## CASC3, CASC3 exon junction complex subunit, Gallus gallus

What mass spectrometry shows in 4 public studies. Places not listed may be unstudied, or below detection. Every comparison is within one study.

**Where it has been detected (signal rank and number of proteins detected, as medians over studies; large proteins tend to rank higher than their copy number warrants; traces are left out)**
* DT40 cells; no. 2200 of 6100 (1 study)
* bursa of Fabricius (Gallus gallus with Reticuloendotheliosis virus); no. 3100 of 5600 (1 study)

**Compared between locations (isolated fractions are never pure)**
* migrasomes (trypsin) vs cell body [Gallus gallus embryo cells]: 1.8-fold lower (n=2)

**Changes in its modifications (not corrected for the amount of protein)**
* S70+S73 phosphorylation (A0A1D5PBV0): 4 h incubation at 37.8 °C vs diapause [chicken embryos (blastoderm)]: 1.4-fold higher (n=3)